## Pseudomonas aeruginosa PA1263 HTH cro/C1-type domain-containing protein

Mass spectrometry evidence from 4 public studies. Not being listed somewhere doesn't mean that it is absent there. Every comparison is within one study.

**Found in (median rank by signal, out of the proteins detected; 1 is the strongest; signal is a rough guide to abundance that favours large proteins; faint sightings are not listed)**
• cultured cells	rank 1500 of 3800 (3 studies, 1400 to 2500)
• cultured cells (Pseudomonas aeruginosa with Pseudomonas phage WCHPA-P1)	rank 1600 of 3400 (1 study)

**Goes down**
• hydrogen peroxide (2 h) vs untreated 2 h control, in Pseudomonas aeruginosa clinical isolate LESB58 grown in cation-adjusted Mueller-Hinton broth: 1.9x (n=4)